Human A431 carcinoma cells with BCL6 knockdown: gefitinib for 48 h versus untreated [1-235 of 471]

A431 epidermoid carcinoma cells with amplified EGFR were transfected with a BCL6-targeting siRNA for 24 h, then cultured with or without 2.5 µM of the EGFR tyrosine kinase inhibitor gefitinib for 48 h. BCL6 is a transcriptional repressor induced by EGFR inhibition and proposed to help cells escape the drug.

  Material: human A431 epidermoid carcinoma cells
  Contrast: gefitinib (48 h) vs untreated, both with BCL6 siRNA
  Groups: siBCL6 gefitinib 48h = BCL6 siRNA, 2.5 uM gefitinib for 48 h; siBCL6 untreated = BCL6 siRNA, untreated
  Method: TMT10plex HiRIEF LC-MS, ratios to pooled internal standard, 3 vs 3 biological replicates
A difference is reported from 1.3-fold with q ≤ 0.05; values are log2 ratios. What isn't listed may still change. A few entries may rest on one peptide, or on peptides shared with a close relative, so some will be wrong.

Of 9319 proteins compared, 223 were higher and 248 lower in “siBCL6 gefitinib 48h” than in “siBCL6 untreated”.

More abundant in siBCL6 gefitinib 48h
  UL16-binding protein 1 (ULBP1) [Q9BZM6] | +1.8, 3/3 agree
  Alkaline phosphatase, germ cell type (ALPG) [P10696] | +1.6, 3/3 agree
  V-set domain-containing T-cell activation inhibitor 1 (VTCN1) [Q7Z7D3] | +1.6, 3/3 agree
  STEAP4 metalloreductase (STEAP4) [ENSP00000394399.1] | +1.4, 3/3 agree
  breast carcinoma amplified sequence 1 (BCAS1) [ENSP00000360490.2] | +1.1, 3/3 agree
  Aldehyde dehydrogenase family 3 member B1 (ALDH3B1) [P43353] | +1.0, 3/3 agree
  PDZK1-interacting protein 1 (PDZK1IP1) [Q13113] | +1.0, 3/3 agree
  transmembrane protein 120A (TMEM120A) [ENSP00000482497.1] | +1.0, 3/3 agree
  D-box binding PAR bZIP transcription factor (DBP) [ENSP00000469426.1] | +1.0, 3/3 agree
  Matrilin-2 (MATN2) [O00339] | +1.0, 3/3 agree
  Chloride intracellular channel protein 3 (CLIC3) [O95833] | +1.0, 3/3 agree
  Acyl-coenzyme A thioesterase 1 (ACOT1) [Q86TX2] | +0.9, 3/3 agree
  Heat shock protein beta-8 (HSPB8) [Q9UJY1] | +0.9, 3/3 agree
  Annexin A9 (ANXA9) [O76027] | +0.9, 3/3 agree
  General transcription factor II-I (GTF2I) [P78347] | +0.9, 3/3 agree
  Zinc finger protein 362 (ZNF362) [Q5T0B9] | +0.9, 3/3 agree
  mucin 20, cell surface associated (MUC20) [ENSP00000487209.1] | +0.9, 3/3 agree
  Proline-rich protein 15-like protein (PRR15L) [Q9BU68] | +0.9, 3/3 agree
  Intercellular adhesion molecule 5 (ICAM5) [Q9UMF0] | +0.8, 3/3 agree
  Retinol-binding protein 1 (RBP1) [P09455] | +0.8, 3/3 agree
  DM1 locus, WD repeat containing (DMWD) [ENSP00000366964.3] | +0.8, 3/3 agree
  insulin like growth factor binding protein 3 (IGFBP3) [ENSP00000370476.4] | +0.8, 3/3 agree
  Interferon regulatory factor 9 (IRF9) [Q00978] | +0.8, 3/3 agree
  T-complex protein 11-like protein 2 (TCP11L2) [Q8N4U5] | +0.8, 3/3 agree
  Protein mab-21-like 4 (MAB21L4) [Q08AI8] | +0.8, 3/3 agree
  solute carrier family 2 member 13 (SLC2A13) [ENSP00000370239.1] | +0.7, 3/3 agree
  Pre-B-cell leukemia transcription factor-interacting protein 1 (PBXIP1) [Q96AQ6] | +0.7, 3/3 agree
  Alkaline phosphatase, placental type (ALPP) [P05187] | +0.7, 3/3 agree
  selenoprotein M (SELENOM) [ENSP00000480176.1] | +0.7, 3/3 agree
  1-aminocyclopropane-1-carboxylate synthase-like protein 1 (ACCS) [Q96QU6] | +0.7, 3/3 agree
  caspase 1 (CASP1) [ENSP00000434259.1] | +0.7, 3/3 agree
  Transmembrane glycoprotein NMB (GPNMB) [Q14956] | +0.7, 3/3 agree
  Protein S100-P (S100P) [P25815] | +0.7, 3/3 agree
  Myelin protein zero-like protein 3 (MPZL3) [Q6UWV2] | +0.7, 3/3 agree
  Ankyrin repeat and BTB/POZ domain-containing protein 1 (ABTB1) [Q969K4] | +0.7, 3/3 agree
  Tripartite motif-containing protein 2 (TRIM2) [Q9C040] | +0.7, 3/3 agree
  Lipase member H (LIPH) [Q8WWY8] | +0.7, 3/3 agree
  Protein tweety homolog 3 (TTYH3) [Q9C0H2] | +0.7, 3/3 agree
  serpin family I member 1 (SERPINI1) [ENSP00000420561.2] | +0.7, 3/3 agree
  SH3 and PX domain-containing protein 2B (SH3PXD2B) [A1X283] | +0.7, 3/3 agree
  N-acyl-aromatic-L-amino acid amidohydrolase (carboxylate-forming) (ACY3) [Q96HD9] | +0.7, 3/3 agree
  Trafficking protein particle complex subunit 6A (TRAPPC6A) [O75865] | +0.7, 3/3 agree
  Acetyl-coenzyme A synthetase, cytoplasmic (ACSS2) [Q9NR19] | +0.7, 3/3 agree
  Rho-related GTP-binding protein RhoQ (RHOQ) [P17081] | +0.7, 3/3 agree
  Thioredoxin-interacting protein (TXNIP) [Q9H3M7] | +0.7, 3/3 agree
  Normal mucosa of esophagus-specific gene 1 protein (NMES1) [Q9C002] | +0.6, 3/3 agree
  Annexin A8-like protein 1 (ANXA8L1) [Q5VT79] | +0.6, 3/3 agree
  disrupted in renal carcinoma 2 (DIRC2) [ENSP00000418554.1] | +0.6, 3/3 agree
  Programmed cell death protein 4 (PDCD4) [Q53EL6] | +0.6, 3/3 agree
  Tyrosine-protein kinase FRK (FRK) [P42685] | +0.6, 3/3 agree
  Protein HIDE1 (HIDE1) [A8MVS5] | +0.6, 3/3 agree
  Cystathionine gamma-lyase (CTH) [P32929] | +0.6, 3/3 agree
  Ergosterol biosynthetic protein 28 homolog (ERG28) [Q9UKR5] | +0.6, 3/3 agree
  Transforming growth factor beta-2 proprotein (TGFB2) [P61812] | +0.6, 3/3 agree
  7-dehydrocholesterol reductase (DHCR7) [Q9UBM7] | +0.6, 3/3 agree
  Guanylate-binding protein 4 (GBP4) [Q96PP9] | +0.6, 3/3 agree
  Lanosterol synthase (LSS) [P48449] | +0.6, 3/3 agree
  Protein THEMIS2 (THEMIS2) [Q5TEJ8] | +0.6, 3/3 agree
  transmembrane channel like 4 (TMC4) [ENSP00000479458.1] | +0.6, 3/3 agree
  5-phosphohydroxy-L-lysine phospho-lyase (PHYKPL) [Q8IUZ5] | +0.6, 3/3 agree
  Homeobox protein Hox-A5 (HOXA5) [P20719] | +0.6, 3/3 agree
  Isocitrate dehydrogenase [NADP] cytoplasmic (IDH1) [O75874] | +0.6, 3/3 agree
  Argininosuccinate synthase (ASS1) [P00966] | +0.6, 3/3 agree
  tubulin beta 4A class IVa (TUBB4A) [ENSP00000471320.1] | +0.6, 3/3 agree
  Cysteine-rich protein 2 (CRIP2) [P52943] | +0.6, 3/3 agree
  CD9 molecule (CD9) [ENSP00000371955.2] | +0.6, 3/3 agree
  Annexin A8 (ANXA8) [P13928] | +0.6, 3/3 agree
  Enhancer of filamentation 1 (NEDD9) [Q14511] | +0.6, 3/3 agree
  Kinesin light chain 4 (KLC4) [Q9NSK0] | +0.6, 3/3 agree
  Dehydrogenase/reductase SDR family member 6 (BDH2) [Q9BUT1] | +0.6, 3/3 agree
  Caspase recruitment domain-containing protein 14 (CARD14) [Q9BXL6] | +0.6, 3/3 agree
  GABA type A receptor associated protein like 1 (GABARAPL1) [ENSP00000444108.1] | +0.6, 3/3 agree
  Bisphosphoglycerate mutase (BPGM) [P07738] | +0.6, 3/3 agree
  Cyclic AMP-dependent transcription factor ATF-3 (ATF3) [P18847] | +0.6, 3/3 agree
  Alpha-protein kinase 1 (ALPK1) [Q96QP1] | +0.6, 3/3 agree
  Keratin, type I cytoskeletal 16 (KRT16) [P08779] | +0.6, 3/3 agree
  Mucin-16 (MUC16) [Q8WXI7] | +0.5, 3/3 agree
  periplakin (PPL) [ENSP00000465640.1] | +0.5, 3/3 agree
  Peroxiredoxin-5, mitochondrial (PRDX5) [P30044] | +0.5, 3/3 agree
  Methylsterol monooxygenase 1 (MSMO1) [Q15800] | +0.5, 3/3 agree
  Actin-binding LIM protein 2 (ABLIM2) [Q6H8Q1] | +0.5, 3/3 agree
  Tumor-associated calcium signal transducer 2 (TACSTD2) [P09758] | +0.5, 3/3 agree
  syntabulin (SYBU) [ENSP00000434871.1] | +0.5, 3/3 agree
  VPS10 domain-containing receptor SorCS2 (SORCS2) [Q96PQ0] | +0.5, 3/3 agree
  F-box protein 2 (FBXO2) [ENSP00000493057.1] | +0.5, 3/3 agree
  Prosaposin (PSAP) [P07602] | +0.5, 3/3 agree
  Fibroblast growth factor receptor 3 (FGFR3) [P22607] | +0.5, 3/3 agree
  1-phosphatidylinositol 4,5-bisphosphate phosphodiesterase epsilon-1 (PLCE1) [Q9P212] | +0.5, 3/3 agree
  Jun dimerization protein 2 (JDP2) [ENSP00000452769.1] | +0.5, 3/3 agree
  Patatin-like phospholipase domain-containing protein 2 (PNPLA2) [Q96AD5] | +0.5, 3/3 agree
  mitogen-activated protein kinase 8 interacting protein 3 (MAPK8IP3) [ENSP00000348290.5] | +0.5, 3/3 agree
  Receptor tyrosine-protein kinase erbB-3 (ERBB3) [P21860] | +0.5, 3/3 agree
  Small integral membrane protein 14 (SMIM14) [Q96QK8] | +0.5, 3/3 agree
  Prolow-density lipoprotein receptor-related protein 1 (LRP1) [Q07954] | +0.5, 3/3 agree
  Partitioning defective 3 homolog B (PARD3B) [Q8TEW8] | +0.5, 3/3 agree
  Ribokinase (RBKS) [Q9H477] | +0.5, 3/3 agree
  Specifically androgen-regulated gene protein (SARG) [Q9BW04] | +0.5, 3/3 agree
  phosphoserine phosphatase (PSPH) [ENSP00000398653.1] | +0.5, 3/3 agree
  Rho guanine nucleotide exchange factor 9 (ARHGEF9) [O43307] | +0.5, 3/3 agree
  glutathione peroxidase 4 (GPX4) [ENSP00000477503.1] | +0.5, 3/3 agree
  Interferon-stimulated gene 20 kDa protein (ISG20) [Q96AZ6] | +0.5, 3/3 agree
  Branched-chain-amino-acid aminotransferase, cytosolic (BCAT1) [P54687] | +0.5, 3/3 agree
  Phosphoserine aminotransferase (PSAT1) [Q9Y617] | +0.5, 3/3 agree
  Thyrotroph embryonic factor (TEF) [Q10587] | +0.5, 3/3 agree
  Receptor expression-enhancing protein 6 (REEP6) [Q96HR9] | +0.5, 3/3 agree
  mucin 4, cell surface associated (MUC4) [ENSP00000481623.1] | +0.5, 3/3 agree
  BCAS3 microtubule associated cell migration factor (BCAS3) [Q9H6U6] | +0.5, 3/3 agree
  Dual specificity protein phosphatase 16 (DUSP16) [Q9BY84] | +0.5, 3/3 agree
  IKAROS family zinc finger 2 (IKZF2) [ENSP00000410447.2] | +0.5, 3/3 agree
  Cyclin-dependent kinase inhibitor 1B (CDKN1B) [P46527] | +0.5, 3/3 agree
  Fructose-bisphosphate aldolase C (ALDOC) [P09972] | +0.5, 3/3 agree
  RalBP1-associated Eps domain-containing protein 2 (REPS2) [Q8NFH8] | +0.5, 3/3 agree
  nucleolar protein 4 like (NOL4L) [ENSP00000483523.1] | +0.5, 3/3 agree
  Phosphoenolpyruvate carboxykinase [GTP], mitochondrial (PCK2) [Q16822] | +0.5, 3/3 agree
  Cytosolic 10-formyltetrahydrofolate dehydrogenase (ALDH1L1) [O75891] | +0.5, 3/3 agree
  PHD finger protein 1 (PHF1) [O43189] | +0.5, 3/3 agree
  DNA polymerase delta subunit 4 (POLD4) [Q9HCU8] | +0.5, 3/3 agree

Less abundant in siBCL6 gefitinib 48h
  Protein-glutamine gamma-glutamyltransferase Z (TGM7) [Q96PF1] | -1.5, 3/3 agree
  E3 ubiquitin-protein ligase RNF138 (RNF138) [Q8WVD3] | -1.3, 3/3 agree
  Thymidylate synthase (TYMS) [P04818] | -1.3, 3/3 agree
  Fos-related antigen 1 (FOSL1) [P15407] | -1.2, 3/3 agree
  FXYD domain-containing ion transport regulator 5 (FXYD5) [Q96DB9] | -1.1, 3/3 agree
  poly(A) binding protein cytoplasmic 1 (PABPC1) [ENSP00000427914.1] | -1.1, 3/3 agree
  Aurora kinase A- and ninein-interacting protein (AUNIP) [Q9H7T9] | -1.1, 3/3 agree
  Dual specificity protein phosphatase 4 (DUSP4) [Q13115] | -1.0, 3/3 agree
  Ephrin type-A receptor 2 (EPHA2) [P29317] | -1.0, 3/3 agree
  Leucine-rich repeat-containing protein 58 (LRRC58) [Q96CX6] | -1.0, 3/3 agree
  PCNA clamp associated factor (PCLAF) [ENSP00000452975.1] | -0.9, 3/3 agree
  Sphingosine kinase 1 (SPHK1) [Q9NYA1] | -0.9, 3/3 agree
  Cystatin-M (CST6) [Q15828] | -0.9, 3/3 agree
  adenosylmethionine decarboxylase 1 (AMD1) [ENSP00000357870.1] | -0.9, 3/3 agree
  MORF4 family associated protein 1 like 2 (MRFAP1L2) [B2RBV5] | -0.9, 3/3 agree
  denticleless E3 ubiquitin protein ligase homolog (DTL) [ENSP00000443870.1] | -0.8, 3/3 agree
  Cytoplasmic dynein 2 intermediate chain 2 (DYNC2I2) [Q96EX3] | -0.8, 3/3 agree
  Calcium/calmodulin-dependent protein kinase II inhibitor 1 (CAMK2N1) [Q7Z7J9] | -0.8, 3/3 agree
  dermokine (DMKN) [ENSP00000473191.1] | -0.8, 3/3 agree
  Lumican (LUM) [P51884] | -0.8, 3/3 agree
  Protein SHQ1 homolog (SHQ1) [Q6PI26] | -0.8, 3/3 agree
  tenascin XB (TNXB) [ENSP00000372645.2] | -0.7, 3/3 agree
  ankyrin repeat and sterile alpha motif domain containing 1B (ANKS1B) [ENSP00000473522.2] | -0.7, 3/3 agree
  PRELI domain-containing protein 1, mitochondrial (PRELID1) [Q9Y255] | -0.7, 3/3 agree
  Protein ecdysoneless homolog (ECD) [O95905] | -0.7, 3/3 agree
  DNA-(apurinic or apyrimidinic site) endonuclease 2 (APEX2) [Q9UBZ4] | -0.7, 3/3 agree
  Metalloproteinase inhibitor 3 (TIMP3) [P35625] | -0.7, 3/3 agree
  Interleukin-1 alpha (IL1A) [P01583] | -0.7, 3/3 agree
  growth arrest specific 8 (GAS8) [ENSP00000482877.1] | -0.7, 3/3 agree
  Claspin (CLSPN) [Q9HAW4] | -0.7, 3/3 agree
  interleukin 15 receptor subunit alpha (IL15RA) [ENSP00000405107.1] | -0.7, 3/3 agree
  Disks large-associated protein 5 (DLGAP5) [Q15398] | -0.7, 3/3 agree
  CD320 antigen (CD320) [Q9NPF0] | -0.7, 3/3 agree
  Myc proto-oncogene protein (MYC) [P01106] | -0.7, 3/3 agree
  Smoothelin (SMTN) [P53814] | -0.7, 3/3 agree
  Cytochrome c oxidase copper chaperone (COX17) [Q14061] | -0.7, 3/3 agree
  Cytochrome c oxidase assembly factor 7 (COA7) [Q96BR5] | -0.7, 3/3 agree
  Inositol-pentakisphosphate 2-kinase (IPPK) [Q9H8X2] | -0.7, 3/3 agree
  Peroxisome proliferator-activated receptor gamma coactivator-related protein 1 (PPRC1) [Q5VV67] | -0.7, 3/3 agree
  BCL2 interacting protein 3 (BNIP3) [ENSP00000446145.2] | -0.7, 3/3 agree
  G1/S-specific cyclin-D1 (CCND1) [P24385] | -0.6, 3/3 agree
  geminin, DNA replication inhibitor (GMNN) [ENSP00000367293.2] | -0.6, 3/3 agree
  Alpha-catulin (CTNNAL1) [Q9UBT7] | -0.6, 3/3 agree
  Fos-related antigen 2 (FOSL2) [P15408] | -0.6, 3/3 agree
  Anoctamin-1 (ANO1) [Q5XXA6] | -0.6, 3/3 agree
  TIMELESS-interacting protein (TIPIN) [Q9BVW5] | -0.6, 3/3 agree
  Cell division cycle-associated protein 4 (CDCA4) [Q9BXL8] | -0.6, 3/3 agree
  membrane associated ring-CH-type finger 7 (MARCH7) [ENSP00000442992.1] | -0.6, 3/3 agree
  HECT domain E3 ubiquitin protein ligase 1 (HECTD1) [ENSP00000451860.1] | -0.6, 3/3 agree
  Interferon-related developmental regulator 2 (IFRD2) [Q12894] | -0.6, 3/3 agree
  Methionine aminopeptidase 2 (METAP2) [P50579] | -0.6, 3/3 agree
  Beta-2 adrenergic receptor (ADRB2) [P07550] | -0.6, 3/3 agree
  Ubiquitin-conjugating enzyme E2 C (UBE2C) [O00762] | -0.6, 3/3 agree
  rRNA N(6)-adenosine-methyltransferase METTL5 (METTL5) [Q9NRN9] | -0.6, 3/3 agree
  Serine/threonine-protein kinase Chk1 (CHEK1) [O14757] | -0.6, 3/3 agree
  Uncharacterized protein KIAA1958 (KIAA1958) [Q8N8K9] | -0.6, 3/3 agree
  F-box only protein 5 (FBXO5) [Q9UKT4] | -0.6, 3/3 agree
  Ribonucleoside-diphosphate reductase subunit M2 (RRM2) [P31350] | -0.6, 3/3 agree
  Spindle and kinetochore-associated protein 3 (SKA3) [Q8IX90] | -0.6, 3/3 agree
  M-phase inducer phosphatase 2 (CDC25B) [P30305] | -0.6, 3/3 agree
  SIVA1 apoptosis inducing factor (SIVA1) [ENSP00000485991.1] | -0.6, 3/3 agree
  Translation initiation factor eIF2 assembly protein (CDC123) [O75794] | -0.6, 3/3 agree
  tRNA N(3)-cytidine methyltransferase METTL2B (METTL2B) [Q6P1Q9] | -0.6, 3/3 agree
  Protein Mis18-beta (OIP5) [O43482] | -0.6, 3/3 agree
  methylmalonic aciduria (cobalamin deficiency) cblC type, with homocystinuria (MMACHC) [ENSP00000478859.1] | -0.6, 3/3 agree
  CD83 antigen (CD83) [Q01151] | -0.6, 3/3 agree
  Adenine nucleotide translocase lysine N-methyltransferase (ANTKMT) [Q9BQD7] | -0.6, 3/3 agree
  Pleckstrin homology-like domain family A member 2 (PHLDA2) [Q53GA4] | -0.6, 3/3 agree
  cyclin E2 (CCNE2) [ENSP00000379437.3] | -0.6, 3/3 agree
  N-acetyllactosaminide beta-1,3-N-acetylglucosaminyltransferase 3 (B3GNT3) [Q9Y2A9] | -0.6, 3/3 agree
  Protein C-ets-2 (ETS2) [P15036] | -0.6, 3/3 agree
  DNA replication ATP-dependent helicase/nuclease DNA2 (DNA2) [P51530] | -0.6, 3/3 agree
  anillin actin binding protein (ANLN) [ENSP00000400777.1] | -0.6, 3/3 agree
  Origin recognition complex subunit 6 (ORC6) [Q9Y5N6] | -0.6, 3/3 agree
  SHC SH2 domain-binding protein 1 (SHCBP1) [Q8NEM2] | -0.6, 3/3 agree
  S-phase kinase-associated protein 2 (SKP2) [Q13309] | -0.6, 3/3 agree
  Proline-serine-threonine phosphatase-interacting protein 2 (PSTPIP2) [Q9H939] | -0.6, 3/3 agree
  WD repeat-containing protein 76 (WDR76) [Q9H967] | -0.6, 3/3 agree
  Ubiquitin carboxyl-terminal hydrolase 37 (USP37) [Q86T82] | -0.6, 3/3 agree
  Ubiquitin-conjugating enzyme E2 S (UBE2S) [Q16763] | -0.6, 3/3 agree
  Transcription factor E2F6 (E2F6) [O75461] | -0.6, 3/3 agree
  Thymidine kinase, cytosolic (TK1) [P04183] | -0.6, 3/3 agree
  solute carrier family 43 member 3 (SLC43A3) [ENSP00000435893.1] | -0.6, 3/3 agree
  ENSP00000455952.2 | -0.6, 3/3 agree
  Meiosis-specific nuclear structural protein 1 (MNS1) [Q8NEH6] | -0.5, 3/3 agree
  MYB proto-oncogene like 1 (MYBL1) [ENSP00000428265.1] | -0.5, 3/3 agree
  Coiled-coil domain-containing protein 138 (CCDC138) [Q96M89] | -0.5, 3/3 agree
  SOSS complex subunit C (INIP) [Q9NRY2] | -0.5, 3/3 agree
  Transcription factor E2F7 (E2F7) [Q96AV8] | -0.5, 3/3 agree
  Transcription factor Ovo-like 2 (OVOL2) [Q9BRP0] | -0.5, 3/3 agree
  methionyl aminopeptidase 2 (METAP2) [ENSP00000450063.1] | -0.5, 3/3 agree
  Cell division cycle 7-related protein kinase (CDC7) [O00311] | -0.5, 3/3 agree
  La-related protein 4 (LARP4) [Q71RC2] | -0.5, 3/3 agree
  E3 ubiquitin-protein ligase UHRF1 (UHRF1) [Q96T88] | -0.5, 3/3 agree
  B cell receptor associated protein 29 (BCAP29) [ENSP00000368414.2] | -0.5, 3/3 agree
  Distal membrane-arm assembly complex protein 1 (DMAC1) [Q96GE9] | -0.5, 3/3 agree
  Transcription factor JunB (JUNB) [P17275] | -0.5, 3/3 agree
  Serine/threonine-protein kinase MARK2 (MARK2) [Q7KZI7] | -0.5, 3/3 agree
  DNA-directed RNA polymerase I subunit RPA43 (POLR1F) [Q3B726] | -0.5, 3/3 agree
  RAB34, member RAS oncogene family (RAB34) [ENSP00000378664.4] | -0.5, 3/3 agree
  Protein FAM199X (FAM199X) [Q6PEV8] | -0.5, 3/3 agree
  Lymphoid-specific helicase (HELLS) [Q9NRZ9] | -0.5, 3/3 agree
  Lymphocyte antigen 6K (LY6K) [Q17RY6] | -0.5, 3/3 agree
  SKA complex subunit 1 (SKA1) [Q96BD8] | -0.5, 3/3 agree
  Glucose-6-phosphate exchanger SLC37A2 (SLC37A2) [Q8TED4] | -0.5, 3/3 agree
  Molecular chaperone MKKS (MKKS) [Q9NPJ1] | -0.5, 3/3 agree
  Zinc finger protein 217 (ZNF217) [O75362] | -0.5, 3/3 agree
  Guanine nucleotide exchange factor MSS4 (RABIF) [P47224] | -0.5, 3/3 agree
  Zinc finger protein 277 (ZNF277) [Q9NRM2] | -0.5, 3/3 agree
  Exonuclease 1 (EXO1) [Q9UQ84] | -0.5, 3/3 agree
  Ubiquitin carboxyl-terminal hydrolase 1 (USP1) [O94782] | -0.5, 3/3 agree
  Mitotic checkpoint serine/threonine-protein kinase BUB1 beta (BUB1B) [O60566] | -0.5, 3/3 agree
  NOP protein chaperone 1 (NOPCHAP1) [Q8N5I9] | -0.5, 3/3 agree
  Telomere-associated protein RIF1 (RIF1) [Q5UIP0] | -0.5, 3/3 agree
  Tyrosine-protein kinase receptor UFO (AXL) [P30530] | -0.5, 3/3 agree
  Uridine-cytidine kinase 2 (UCK2) [Q9BZX2] | -0.5, 3/3 agree
  Protein LTO1 homolog (LTO1) [Q8WV07] | -0.5, 3/3 agree
  DDB1- and CUL4-associated factor 16 (DCAF16) [Q9NXF7] | -0.5, 3/3 agree

FOSL1, DUSP4 and EPHA2 fall as expected from blocked EGFR-ERK signalling, and proliferation proteins such as thymidylate synthase (TYMS), PCLAF, DTL and EXO1 also decrease. The top increase is the NKG2D ligand ULBP1, a stress-induced cell-surface protein.